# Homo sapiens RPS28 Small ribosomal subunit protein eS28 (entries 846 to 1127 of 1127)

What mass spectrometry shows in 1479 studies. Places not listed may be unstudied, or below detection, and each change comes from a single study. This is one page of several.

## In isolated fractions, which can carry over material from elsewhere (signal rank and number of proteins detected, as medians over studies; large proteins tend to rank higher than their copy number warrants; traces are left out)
- activated naive B cells, cytoplasm [rank 52 of 560 (1 study)]
- HEK293 cells, polysome fractions 11-20 [rank 100 of 2300 (1 study)]
- HEK293F cells, cytoplasm [rank 170 of 5700 (1 study)]
- BLaER1 cells, chromatin [rank 160 of 4800 (1 study)]
- HEK293 cells, nucleoplasm [rank 150 of 3700 (2 studies, 98 to 200)]
- NB-EBC1 cells, plasma membrane [rank 180 of 5000 (1 study)]
- induced pluripotent stem cells, culture medium [rank 110 of 1600 (1 study)]
- induced pluripotent stem cells, mitochondria-enriched membranes [rank 160 of 3300 (1 study)]
- HEK293 cells, Sarkosyl-soluble fraction [rank 180 of 3300 (1 study)]
- engineered vascular tissue, soluble extract [rank 310 of 8100 (1 study)]
- SK-N-AS cells, plasma membrane [rank 220 of 4400 (1 study)]
- NBL-S cells, plasma membrane [rank 240 of 4800 (1 study)]
- Kelly cells, plasma membrane [rank 200 of 3400 (1 study)]
- SK-N-BE(2)-C cells, plasma membrane [rank 250 of 4900 (1 study)]
- U2OS cells, mitochondria-enriched membranes [rank 220 of 3900 (1 study)]
- NLF cells, plasma membrane [rank 240 of 4300 (1 study)]
- HCT116 cells, nucleoli [rank 110 of 970 (1 study)]
- U-87 MG cells, histones [rank 66 of 320 (1 study)]
- engineered vascular tissue, ECM-enriched extract (guanidine) [rank 350 of 7800 (1 study)]
- SH-SY5Y cells, plasma membrane [rank 280 of 4600 (1 study)]
- pancreatic stellate cells, culture medium [rank 190 of 2100 (1 study)]
- tumoroids, culture medium [rank 120 of 760 (1 study)]
- hippocampus, RIPA buffer extract [rank 280 of 4200 (1 study)]
- endothelial cell-pericyte junctions, cell-cell junctions [rank 110 of 630 (1 study)]
- IMR-5 cells, plasma membrane [rank 290 of 4500 (1 study)]
- 16HBE14o- cells, extracellular vesicles [rank 130 of 830 (1 study)]
- T128 cells, cell surface [rank 240 of 2800 (1 study)]
- pancreatic ductal adenocarcinoma cells, secretome [rank 260 of 3100 (1 study)]
- HAP1 cells, mitochondria [rank 240 of 2700 (1 study)]
- Capan-2 cells, culture medium [rank 110 of 560 (1 study)]
- umbilical vein endothelial cells, mitochondria [rank 260 of 2900 (1 study)]
- THP-1 macrophages, culture medium [rank 100 of 430 (1 study)]
- U2OS cells, chromatin [rank 330 of 4400 (2 studies, 290 to 370)]
- U2OS cells, microtubule-enriched residue [rank 270 of 2800 (1 study)]
- umbilical vein endothelial cells, mitochondria (Homo sapiens with Acinetobacter baumannii) [rank 260 of 2600 (1 study)]
- foreskin fibroblasts, nucleus [rank 340 of 4500 (1 study)]
- HEK293F cells, nucleus [rank 380 of 5100 (1 study)]
- HD-MB03 cells, nucleus [rank 250 of 2200 (1 study)]
- U2OS cells, mitochondrial membranes [rank 330 of 3600 (1 study)]
- HEK293 cells, chromatin [rank 380 of 4500 (1 study)]
- MIA PaCa-2 cells, culture medium [rank 290 of 2500 (1 study)]
- colorectal cancer organoids, culture medium [rank 350 of 3700 (1 study)]
- myotubes, culture medium [rank 300 of 2500 (1 study)]
- HEK293 cells, soluble fraction [rank 400 of 4300 (1 study)]
- MCF-7 cells, extracellular vesicles [rank 220 of 1200 (2 studies, 87 to 360)]
- apoptotic bodies, extracellular vesicles [rank 300 of 2200 (1 study)]
- KG-1a cells, SMA-resistant membranes [rank 330 of 2700 (1 study)]
- iPSC-derived motor neurons, synaptosomes [rank 370 of 3300 (1 study)]
- U937 cells, culture medium [rank 300 of 2100 (1 study)]
- HEK293 cells, mitochondria [rank 460 of 4900 (4 studies, 97 to 920)]
- neuroblastoma xenograft, plasma membrane [rank 430 of 4300 (1 study)]
- BEAS-2B cells, cytoplasm [rank 410 of 3800 (1 study)]
- vascular smooth muscle cells, extracellular vesicles [rank 410 of 3900 (1 study)]
- KBM-7 cells, chromatin [rank 380 of 3200 (1 study)]
- breast cancer cell lines, culture medium [rank 260 of 1500 (1 study)]
- endothelial cells, soluble fraction [rank 160 of 530 (1 study)]
- MCF-7 cells, culture medium [rank 170 of 580 (1 study)]
- HEK293 cells, cytosol [rank 330 of 2200 (2 studies, 140 to 530)]
- PANC-1 cells, culture medium [rank 400 of 2800 (1 study)]
- MIA PaCa-2 cells, cell surface [rank 270 of 1300 (1 study)]
- kidney organoids, cellular fraction [rank 480 of 4100 (1 study)]
- liver, microsomes [rank 470 of 3800 (1 study)]
- coronary artery endothelial cells, nucleus [rank 260 of 1200 (1 study)]
- endothelial cells, extracellular vesicles [rank 260 of 1100 (1 study)]
- fibroblasts, mitochondria-enriched membranes [rank 430 of 3100 (1 study)]
- HEK293T cells, mitochondria [rank 420 of 2800 (3 studies, 290 to 680)]
- amniotic epithelial cells, culture medium [rank 240 of 890 (1 study)]
- SK-OV-3 cells, extracellular vesicles [rank 280 of 1200 (1 study)]
- HEK293 cells, culture medium [rank 410 of 2500 (1 study)]
- NCCIT cells, membranes [rank 480 of 3400 (1 study)]
- HCT116 cells, cytoplasm [rank 470 of 3200 (1 study)]
- cerebral cortex, microvessels [rank 640 of 6100 (1 study)]
- mesenchymal stromal cells, extracellular vesicles [rank 400 of 2200 (1 study)]
- HCT116 cells, membranes [rank 480 of 3100 (2 studies, 200 to 760)]
- liver, RIPA-insoluble fraction [rank 340 of 1600 (1 study)]
- fibroblasts, organelles (Homo sapiens with Murine respirovirus) [rank 710 of 6700 (1 study)]
- N/TERT keratinocytes, cell surface [rank 470 of 2800 (1 study)]
- dental pulp stem cells, culture medium [rank 420 of 2300 (1 study)]
- PANC-1 cells, cell surface [rank 340 of 1400 (1 study)]
- fibroblasts, organelles [rank 740 of 6700 (1 study)]
- HaCaT cells, culture medium [rank 330 of 1300 (1 study)]
- 16HBE14o- cells, microvesicles (Homo sapiens with Mycobacteroides abscessus) [rank 640 of 4500 (1 study)]
- MEG-01 cells, secretome [rank 460 of 2300 (1 study)]
- MCF-12F cells, mitochondria [rank 440 of 2100 (1 study)]
- HL-60 cells, SMA-resistant membranes [rank 360 of 1400 (1 study)]
- HCT116 cells, nucleus [rank 590 of 3500 (3 studies, 580 to 740)]
- bone marrow mesenchymal stromal cells, culture medium [rank 440 of 1900 (1 study)]
- Jurkat cells, extracellular vesicles [rank 640 of 4100 (2 studies, 500 to 780)]
- stem cells from human exfoliated deciduous teeth, culture medium [rank 470 of 2100 (1 study)]
- ASC52telo cells, extracellular vesicles [rank 640 of 3700 (1 study)]
- 16HBE14o- cells, microvesicles [rank 650 of 3800 (1 study)]
- stomach, ultrafiltrate below 10 kDa [rank 440 of 1700 (1 study)]
- glioblastoma cells, culture medium [rank 520 of 2400 (1 study)]
- brain microvascular endothelial cells, culture medium [rank 450 of 1700 (1 study)]
- MDA-MB-231 cells, extracellular vesicles [rank 500 of 2000 (2 studies, 460 to 550)]
- T47D cells, mitochondria [rank 510 of 2100 (1 study)]
- HT-29 cells, culture medium [rank 540 of 2200 (1 study)]
- LoVo cells, culture medium [rank 550 of 2100 (1 study)]
- K562 cells, mitochondria [rank 680 of 3100 (1 study)]
- HS-5 cells, culture medium [rank 530 of 1900 (1 study)]
- HEK293T cells, extracellular vesicles [rank 700 of 3100 (2 studies, 630 to 770)]
- Man-13 embryonic stem cells, culture medium [rank 600 of 2300 (1 study)]
- kidney organoids, extracellular matrix [rank 760 of 3500 (1 study)]
- MIA PaCa-2 cells, membranes [rank 610 of 2300 (1 study)]
- C-33 A cells, cytoplasm [rank 620 of 2300 (1 study)]
- 3D bone model, culture medium [rank 620 of 2300 (1 study)]
- rhabdomyosarcoma cells, membranes [rank 880 of 4500 (1 study)]
- myoblasts, membranes [rank 790 of 3000 (1 study)]
- brain microvascular endothelial cells, extracellular vesicles [rank 800 of 2900 (1 study)]
- liver, low-speed pellet [rank 900 of 3600 (1 study)]
- iPSC-derived astrocytes, culture medium [rank 880 of 3100 (1 study)]
- naive pluripotent stem cells, chromatin [rank 1200 of 5600 (1 study)]
- SU-DHL-5 cells, chromatin [rank 970 of 3400 (1 study)]
- AMO-1 cells, cell surface [rank 990 of 3400 (1 study)]
- BEAS-2B cells, nucleus [rank 1000 of 3600 (1 study)]
- colorectal cancer cell lines, culture medium [rank 1100 of 4100 (1 study)]
- K562 cells, NP-40-soluble fraction [rank 1300 of 5400 (1 study)]
- fibroblasts, nucleus [rank 1600 of 6600 (1 study)]
- fibroblasts, nucleus (Homo sapiens with Murine respirovirus) [rank 1600 of 6600 (1 study)]
- LAPC-4 cells, extracellular vesicles [rank 1600 of 5600 (1 study)]
- HEK293T cells, microsomes [rank 1600 of 5600 (1 study)]
- glioblastoma cells, mitochondria-associated membranes [rank 2100 of 7500 (1 study)]
- IMR-90 cells, soluble fraction [rank 2100 of 7100 (1 study)]

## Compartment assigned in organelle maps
- ribosome [Flp-In 293 cells, U2OS cells, SGBS adipocytes, THP-1 cells, iNeurons, CFBE41o- cells]
- cytoplasm [MRC-5 cells, fibroblasts]

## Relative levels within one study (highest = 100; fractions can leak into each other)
- induced pluripotent stem cells 100, neural progenitor cells 88, cortical neurons 48
- hepatocytes 100, liver sinusoidal endothelial cells 53, hepatic stellate cells 50, Kupffer cells 9
- U-937 cells 100, SD-1 cells 83, HEL92.1.7 cells 81, EOL-1 cells 70, down to HL-60 cells 31
- SW1990 cells 100, PANC-1 cells 65, MIA PaCa-2 cells 52, HPAC cells 45, down to AsPC-1 cells 42
- pancreatic stellate cells 100, PANC-1 and stellate cell co-culture 37, PANC-1 cells 32
- bone marrow reticulocytes 100, reticulocytes 64
- fractions of HEK293T cells: microsomes 100, whole 96, SEC61b-positive ER membrane vesicles 27
- fractions of MDA-MB-231 cells: large extracellular vesicles 100, blebbisomes 48, motile vesicles 37, small extracellular vesicles 15

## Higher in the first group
- human A375 melanoma cells | CR-1-31-B (10 nM, 36 h) vs DMSO | 1.6x (n=4)
- primary B cells isolated from human peripheral blood and cultured | EBV infection (4 days) vs uninfected | 1.5x (n=3)
- primary B cells isolated from human peripheral blood and cultured | EBV infection (7 days) vs uninfected | 1.4x (n=3)
- chromatin fraction of human BLaER1 cells | ML-792 (SUMOi) vs DMSO, 24 h after induction | 1.5x (n=3)
- concentrated conditioned medium of human bone marrow-derived multipotent stromal cells cultured in serum-free medium | CHIR99021 plus IFN-gamma vs untreated | 1.5x (n=4)
- human bone marrow reticulocytes vs human circulating reticulocytes isolated from peripheral blood | bone marrow (immature) reticulocytes vs circulating reticulocytes | 1.5x (n=4)
- human BxPC-3 pancreatic ductal adenocarcinoma cells | RS-35d (20 µM, 24 h) vs DMSO vehicle | 3.1x (n=3)
- human Calu-3 cells | SARS-CoV-2 infection (24 h) vs mock | 1.3x (n=3)
- engineered cardiac microtissues from human embryonic stem cell-derived cardiomyocytes and fibroblasts | hESC-macrophage engraftment vs no macrophages, day 3 | 1.5x (n=7)
- patient-derived GNS166 glioma stem cells cultured as adherent neural stem cell cultures | 5 µM FRB44 vs untreated | 3.4x (n=4)
- human HEK293 cells | formalin fixation vs fresh-frozen, 120 min heat incubation | 1.9x (n=4)
- culture medium of differentiated human HepaRG cells | 10 µM tebufenpyrad vs DMSO solvent control, 24 h | 5.1x (n=3)
- human Huh7.5 hepatoma cells transduced with lentivirus | Zika virus infection vs mock, in empty-vector control cells | 1.6x (n=4)
- formalin-fixed paraffin-embedded kidney transplant biopsies from patients | T-cell-mediated rejection vs stable graft function control | 3.6x (n=5, technical repeats)
- liver tissue of hepatocellular carcinoma patients | hepatocellular carcinoma tumor vs matched adjacent non-tumor tissue | 1.6x (n=8)
- IL-2 expanded human MAIT cells isolated from blood and cultured | stimulation (anti-CD3/CD28, IL-12, IL-18, 18 h) vs IL-2 only | 1.6x (n=4)
- WHO grade I meningioma tumour tissue from patients | formalin-fixed paraffin-embedded vs fresh frozen preservation | 6.5x (n=8)
- mitochondria isolated from COX4I1-knockout human MOLM-13 leukemia cells | wild-type COX4I1 cDNA vs empty vector | 1.8x (n=3)
- extracellular vesicles secreted by human MOLM-14 acute myeloid leukemia cells | 100 nM crenolanib vs DMSO control | 1.3x (n=3)
- extracellular vesicles secreted by human MOLM-14 acute myeloid leukemia cells | 10 nM crenolanib plus 50 nM HPI-1 vs DMSO control | 1.4x (n=3)
- primary human myotubes differentiated in culture from skeletal muscle myoblasts in serum-free medium | IGF1 supplementation vs none, day 5 of differentiation | 2.3x (n=4)
- human pancreatic ductal adenocarcinoma cells | sotorasib (5 days) vs DMSO | 1.8x (n=3)
- human induced pluripotent stem cell-derived retinal pigment epithelium monolayers | 12 h after enzymatic dissociation vs undissociated monolayer | 1.5x (n=3)
- human induced pluripotent stem cell-derived retinal pigment epithelium monolayers | 48 h after enzymatic dissociation vs undissociated monolayer | 1.4x (n=3)
- in vitro differentiated human SGBS adipocytes | 10 µM TBBPS vs DMSO (4 days) | 1.7x (n=4)
- formalin-fixed paraffin-embedded testis biopsies from men with azoospermia | Sertoli cell only syndrome vs obstructive azoospermia with normal spermatogenesis | 1.9x (n=9)
- human U1 promonocytic cells latently infected with HIV-1 | prostratin vs untreated | 1.8x (n=3)
- voided urine of symptomatic post-menopausal women | endometrial cancer vs symptomatic controls without cancer | 1.6x (n=49)

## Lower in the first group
- human A1847 ovarian cancer cells | dBET6-resistant vs parental | 2.5x (n=4)
- human A1847 ovarian cancer cells | thalidomide-degrader-resistant vs parental | 1.8x (n=4)
- human A375 melanoma cells | gemcitabine (20 nM, 24 h) vs untreated | 1.6x (n=3)
- human A549 lung carcinoma cells (lysate) | actinomycin D + nutlin-3a vs untreated | 2.7x (n=3)
- sorted CD14++CD16- classical blood monocytes of adults | ARDS vs healthy control | 2.3x (n=4)
- brain organoids derived from human induced pluripotent stem cells | prototypic OROV BeAn infection vs mock | 2.8x (n=3)
- brain organoids derived from human induced pluripotent stem cells | novel reassortant OROV infection vs mock | 1.9x (n=3)
- chronically stimulated human primary CD8+ T cells expanded in culture | TWS119 (7 µmol/L) vs DMSO | 4.3x (n=3)
- human cerebral organoids derived from stem cells | day 70 vs day 0 of differentiation | 1.7x (n=4)
- human cerebral organoids derived from stem cells | day 120 vs day 0 of differentiation | 2x (n=4)
- cortical neurons differentiated from human induced pluripotent stem cells vs neural progenitor cells differentiated from human induced pluripotent stem cells | neurons vs neural progenitor cells | 1.9x (n=6)
- 10-week cortical organoids differentiated from human induced pluripotent stem cells vs human induced pluripotent stem cells (UCLiOO017-A-1 line) | cortical organoids (BrainPhys medium) vs undifferentiated iPSCs | 4.3x (n=3)
- cultured human cells | STM METTL3 inhibitor vs DMSO | 1.4x (n=4)
- human neural stem cells differentiated in culture for 14 days vs human neural stem cells in culture | 14 days of differentiation (PBS) vs undifferentiated | 1.6x (n=3)
- human neocortex-derived neuroepithelial stem cell cultures | 90 days of differentiation vs undifferentiated stem cells | 2.3x (n=3)
- human neocortex-derived neuroepithelial stem cell cultures | 120 days of differentiation vs undifferentiated stem cells | 2x (n=2)
- embryoid bodies differentiated from human hi12 iPSCs vs human hi12 induced pluripotent stem cells | embryoid bodies vs iPSCs | 1.3x (n=3)
- esophageal biopsies from humans | Barrett's esophagus vs normal esophagus | 2.2x (n=5)
- microdissected parenchymal regions of pancreas from pancreatic ductal adenocarcinoma patients | neoplastic parenchyma vs histologically healthy acinar parenchyma | 2.1x (n=9)
- human gingival fibroblasts cultured in vitro | HSV-1 infection 48 h vs 0 h | 2.5x (n=3)
- human gingival fibroblasts cultured in vitro | HSV-1 infection 72 h vs 0 h | 1.7x (n=3)
- human HEK293T cells | MG132 vs DMSO in cysteine-free medium | 1.8x (n=4)
- human hematopoietic stem cells cultured ex vivo | day 11 vs day 7 of culture | 1.7x (n=4)
- human HMC3 microglial cells | Torin2 (24 h) vs DMSO | 1.8x (n=3)
- human HT-29 colorectal adenocarcinoma cells | 25 µM mitragynine (24 h) vs DMSO vehicle | 1.7x (n=5)
- human HT-29 colorectal adenocarcinoma cells | 50 µM mitragynine (24 h) vs DMSO vehicle | 1.5x (n=5)
- polysomes isolated from human Huh7 cells | poliovirus (3 h) vs mock | 1.7x (n=3)
- polysomes isolated from human Huh7 cells | poliovirus (4 h) vs mock | 1.6x (n=3)
- induced hepatocytes differentiated from human iPSCs in culture vs human induced pluripotent stem cells | induced hepatocytes vs iPSCs, both control | 1.7x (n=5)
- human hiPSC-derived Ngn2-induced neurons vs human hiPSCs | Ngn2-induced neurons (18 days) vs hiPSCs | 4.5x (n=2)
- human iPSC-derived NGN2-induced glutamatergic neurons | differentiation time point 10 vs time point 1 | 5.4x (n=2)
- H9 human embryonic stem cells differentiating into induced neurons by NGN2 induction | day 2 vs day 0 of neuronal differentiation | 1.4x (n=2)
- H9 human embryonic stem cells differentiating into induced neurons by NGN2 induction | day 4 vs day 0 of neuronal differentiation | 1.7x (n=2)
- H9 human embryonic stem cells differentiating into induced neurons by NGN2 induction | day 6 vs day 0 of neuronal differentiation | 1.9x (n=2)
- H9 human embryonic stem cells differentiating into induced neurons by NGN2 induction | day 8 vs day 0 of neuronal differentiation | 1.9x (n=2); this study has 3 more such comparisons
- human iPSC-derived NGN2-induced glial-free excitatory neurons (igNeurons) differentiated from iPSCs | 9 days of differentiation vs undifferentiated iPSCs | 2.7x (n=3)
- human iPSC-derived NGN2-induced glial-free excitatory neurons (igNeurons) differentiated from iPSCs | day 40 neurons vs undifferentiated iPSCs | 3.2x (n=3)
- human iPSC-derived cells carrying doxycycline-inducible NGN2, cultured feeder-free | day 7 of neuronal induction vs undifferentiated iPSCs | 2.6x (n=3)
- human iPSC-derived cells carrying doxycycline-inducible NGN2, cultured feeder-free | day 14 of neuronal induction vs undifferentiated iPSCs | 3.5x (n=3)
- human iPSC-derived cardiomyocytes | day 60 vs day 5 of maturation, cTnC D65A mutant | 2.5x (n=3)
- human KOLF2.1J iPSCs differentiated into neurons in culture | day 7 of neuronal differentiation vs undifferentiated iPSCs | 1.5x (n=5)
- human KOLF2.1J iPSCs differentiated into neurons in culture | day 10 of neuronal differentiation vs undifferentiated iPSCs | 1.7x (n=5)
- human KOLF2.1J iPSCs differentiated into neurons in culture | day 14 of neuronal differentiation vs undifferentiated iPSCs | 2x (n=5)
- human NGN3-inducible iPSC-derived neurons (NGN3m line) differentiated in culture | day 5 vs day 0 of doxycycline-induced NGN3 differentiation | 2.6x (n=3)
- human NGN3-inducible iPSC-derived neurons (NGN3m line) differentiated in culture | day 5 vs day 3 of doxycycline-induced NGN3 differentiation | 1.9x (n=3)
- human iPSC-derived (KOLF2.1J) neurons differentiated for 21 days | HSV-1 (MOI 0.1, 5 days) vs mock infection | 2.1x (n=3)
- human iPSC-derived (KOLF2.1J) neurons differentiated for 21 days | HSV-1 (MOI 1, 5 days) vs mock infection | 3.6x (n=3)
- human iPSC-derived (KOLF2.1J) neurons differentiated for 21 days | HSV-1 (MOI 5, 5 days) vs mock infection | 3.2x (n=3)
- human Ff-I01 iPSCs differentiated into hepatocyte-like cells in 2D culture | day 7 of differentiation vs day 0 iPSCs | 2x (n=3)
- human Ff-I01 iPSCs differentiated into hepatocyte-like cells in 2D culture | day 9 of differentiation vs day 0 iPSCs | 1.4x (n=3)
- human Ff-I01 iPSCs differentiated into hepatocyte-like cells in 2D culture | day 11 of differentiation vs day 0 iPSCs | 1.5x (n=3)
- human Ff-I01 iPSCs differentiated into hepatocyte-like cells in 2D culture | day 13 of differentiation vs day 0 iPSCs | 1.7x (n=3)
- human Ff-I01 iPSCs differentiated into hepatocyte-like cells in 2D culture | day 17 of differentiation vs day 0 iPSCs | 1.6x (n=2)
- RIPA-insoluble protein fraction of human liver tissue | severe alcohol-related hepatitis vs healthy liver | 1.8x (n=11)
- human LUHMES cells differentiated towards neurons in culture | day 15 of differentiation vs day 0, wild type | 2.8x (n=3)
- human MCF-7 breast cancer cells FACS-sorted from 3D spheroids | co-culture with neural progenitor cells vs spheroids alone | 2.1x (n=4)
- human MDA-MB-231 breast cancer cells | palbociclib (7 days) vs DMSO, in serum-containing medium | 1.8x (n=2)
- human MDA-MB-231 breast cancer cells | palbociclib (7 days) vs DMSO, serum-free medium for the last 24 h | 1.3x (n=3)
- human MEL202 uveal melanoma cells with SF3B1 R625G mutation | talazoparib (50 nM, 48 h) vs DMSO | 1.3x (n=3)
- primary human monocyte-derived macrophages differentiated in vitro from blood CD14+ monocytes | M2c (M-CSF, then IL-10) vs M1 (GM-CSF, then LPS and IFN-γ) | 3.8x (n=4)
- 3D neural stem cell spheroids derived from human SBAD2 iPSCs by neural induction vs human SBAD2 induced pluripotent stem cells | day 21 neural stem cells vs day 0 iPSCs | 2.1x (n=5)
- human PANC-1 pancreatic cancer cells | PRLX-93936 (500 nM, 10 h) vs DMSO | 1.5x (n=3)
- formalin-fixed paraffin-embedded pancreas tissue from people | pancreatic ductal adenocarcinoma vs normal | 2.8x (n=9)
- human PaTu-8902 pancreatic cancer cells | 5 uM brequinar (24 h) vs DMSO | 1.4x (n=3)
- human PaTu-8902 pancreatic cancer cells | 500 nM brequinar (7 days) vs DMSO | 1.7x (n=3)
- human PaTu-8902 pancreatic cancer cells | 5 uM brequinar (7 days) vs DMSO | 2.6x (n=3)
- human PaTu-8988T pancreatic cancer cells | 5 uM brequinar (24 h) vs DMSO | 1.4x (n=3)
- single human PC3 prostate cancer cells | cisplatin-induced drug-resistant cells vs parental | 1.6x (n=72)
- prostate tissue from men after radical prostatectomy | prostate cancer (all five grades pooled) vs benign prostatic hyperplasia | 2.1x (n=5)
- human prostate cancer cell line clones edited with CRISPR-Cas9 | METTL1 knockout vs control | 1.8x (n=8)
- human ReNcell neural stem cells differentiated into neurons | day 3 vs day 0 of neuronal induction, 2D culture | 1.4x (n=2)
- human ReNcell neural stem cells differentiated into neurons | day 8 vs day 0 of neuronal induction, 2D culture | 1.9x (n=2)
- human ReNcell neural stem cells differentiated into neurons | day 18 vs day 0 of neuronal induction, 2D culture | 2x (n=2)
- human ReNcell neural stem cells differentiated into neurons | day 8 vs day 0 of neuronal induction, 3D culture | 1.9x (n=2)
- human ReNcell neural stem cells differentiated into neurons | day 18 vs day 0 of neuronal induction, 3D culture | 3.1x (n=2)
- human RPE1 cells arrested in G1 with palbociclib | palbociclib 6 days vs 2 days | 1.4x (n=3)
- human SH-SY5Y neuroblastoma cells | retinoic acid in 10% FBS for 6 days vs undifferentiated | 2.2x (n=3)
- human SH-SY5Y neuroblastoma cells | retinoic acid then retinoic acid plus TPA in 10% FBS for 6 days vs undifferentiated | 2.1x (n=3)
- human SH-SY5Y neuroblastoma cells | retinoic acid in 3% FBS for 6 days vs undifferentiated | 2x (n=3)
- human SH-SY5Y neuroblastoma cells | retinoic acid then retinoic acid plus TPA in 3% FBS for 6 days vs undifferentiated | 1.7x (n=3)
- full-thickness skin biopsies from leg wounds of healthy older adults | 2 days after wounding vs 1 day after wounding | 1.5x (n=14)
- human SKOV3-IP1 ovarian cancer cells | 500 nM decitabine vs untreated | 2.1x (n=3)
- sonicate fluid from arthroplasty components removed at revision surgery from people | periprosthetic joint infection vs non-infectious arthroplasty failure | 1.6x (n=24)
- human SW620 colorectal cancer cells | oxaliplatin vs untreated, both with scramble siRNA | 6.5x (n=3)
- human SW620 colorectal cancer cells | oxaliplatin vs untreated, both with OGT knockdown | 5.4x (n=3)
- human SW620 colorectal adenocarcinoma cells | Pladienolide B (1.5 nM, 48 h) vs untreated | 1.3x (n=3)
- serum-free conditioned medium from PMA-differentiated human THP-1 macrophages | M1 polarisation (IFN-γ and LPS) vs unpolarised M0 | quantified only in M0 (n=3)
- human THP-1 macrophages | OPE mixture 1:20,000 vs vehicle | 1.4x (n=3)
- human U937 promonocytic cells | DON vs untreated | 1.5x (n=3)
- human U937 promonocytic cells | DON plus prostratin vs untreated | 1.5x (n=3)

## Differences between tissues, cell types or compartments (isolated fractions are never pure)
- Homo sapiens culture medium | CAF secretome vs colorectal cancer cell secretome | 1.4x lower (n=9)
- Homo sapiens CD4+ T cells | nucleus vs cytosol, resting cells | 3.3x lower (n=3)
- Homo sapiens CD4+ T cells | membrane/organelle fraction vs cytosol, resting cells | 2.4x lower (n=3)
- Homo sapiens cultured cells | nucleus vs cytoplasm in mock-infected cells | 2.7x higher (n=4)
- laser-capture microdissected formalin-fixed lung tissue from humans | fibroblastic foci vs IPF alveoli | 2.5x lower (n=12)
- Homo sapiens foreskin fibroblasts | nuclear vs cytoplasmic fraction, mock-infected | 1.8x lower (n=3)
- Homo sapiens hCMEC/D3 cells | plasma membrane vs crude membrane in hCMEC/D3 cells | 1.6x lower (n=3)
- Homo sapiens HEK293F cells | nuclear fraction vs cytoplasmic fraction | 1.8x lower (n=4)
- Homo sapiens iPSC-derived cortical neurons | neurites vs somata, wild-type ZNF804A | 3.1x lower (n=5)
- extracellular vesicles from conditioned medium of human Jurkat cells | 100,000 g pellet vs 10,000 g pellet | 2.1x lower (n=3)
- Homo sapiens | low-density vs normal-density neutrophils, both from G-CSF-treated donors | 2.2x higher (n=6)
- Homo sapiens | low-density vs normal-density neutrophils, both after surgery | 3x higher (n=4)
- extracellular vesicles from human MDA-MB-231 breast cancer cells | MoVes vs small EVs | 2.6x higher (n=3)
- Homo sapiens | islets vs exocrine tissue, non-pregnant | 2.6x lower (n=6)
- Homo sapiens | type 2 vs type 1 fibres, before training | 2x lower (n=4)

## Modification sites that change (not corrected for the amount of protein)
- K16 acetylation (P62857): human HAP1 cells | HDAC3 knockout with catalytically inactive HDAC3 vs wild type | 1.4x lower (n=3)
- S23 phosphorylation (P62857): human BL-2 Burkitt lymphoma cells | 30 min anti-IgM stimulation vs unstimulated, both with DMSO solvent | 2.5x higher (n=2)
- S23 phosphorylation (P62857): human BT-474 cells | 10% serum (10 min) vs untreated | 3.2x lower (n=4)
- S23 phosphorylation (P62857): human cardiac myocytes (HCM) in culture | 10% serum (10 min) vs untreated | 2.3x lower (n=4)
- S23 phosphorylation (P62857): human MM.1S multiple myeloma cells | z-VAD-FMK added to carfilzomib vs carfilzomib alone | 1.7x higher (n=3)
- S23 phosphorylation (P62857): human OVCAR5 ovarian cancer cells | cisplatin for 24 h vs untreated, V5 control cells | 2.3x lower (n=4)
- S23 phosphorylation (P62857): human pancreatic ductal adenocarcinoma cells | copanlisib (24 h) vs vehicle control (24 h) | 2.4x lower (n=3)
- S23 phosphorylation (P62857): human pancreatic ductal adenocarcinoma cells | copanlisib plus subasumstat (24 h) vs vehicle control (24 h) | 1.7x lower (n=3)
- S23 phosphorylation (P62857): human retinal pigment epithelial cells | USP7 inhibitor (2 h) vs untreated | 1.3x higher (n=3)
- S23 phosphorylation (P62857): human retinal pigment epithelial cells | okadaic acid vs untreated | 1.5x higher (n=3)
- S23 phosphorylation (P62857): human skin-derived mast cells cultured from skin | SCF (8 min) vs untreated | quantified only in SCF 8 min (n=3)
- S23 phosphorylation (P62857): human skin-derived mast cells cultured from foreskin tissue | SCF (8 min) vs untreated | quantified only in SCF 8 min (n=3)
- S23 phosphorylation (P62857): human SW-480 colorectal adenocarcinoma cells | LB-100 (4 µM, 12 h) vs untreated | 3.3x higher (n=4)
- T3 phosphorylation (P62857): human PANC-1 pancreatic carcinoma cells | vvDD-IL2 vaccinia virus infection vs mock | 2.1x higher (n=4)
- T38 phosphorylation (P62857): human foreskin fibroblast HFF-1 cells | monkeypox virus infection (24 h) vs mock | quantified only in MPXV 24 h (n=5)
- T38 phosphorylation (P62857): human PANC-1 pancreatic carcinoma cells | vvDD-IL2 vaccinia virus infection vs mock | 3.4x higher (n=4)